## GP-PDE domain-containing protein (GDE1) in Cavia porcellus

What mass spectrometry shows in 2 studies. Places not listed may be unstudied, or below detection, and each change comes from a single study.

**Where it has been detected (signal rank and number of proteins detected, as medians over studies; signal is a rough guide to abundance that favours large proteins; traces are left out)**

• sclera: rank 3400 of 6100 (1 study)
• retina: rank 3800 of 6600 (1 study)
• choroid: rank 4600 of 6700 (1 study)

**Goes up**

• aortic constriction plus isoproterenol heart failure vs sham control — left ventricle free wall of guinea pig hearts — 1.5x (n=4)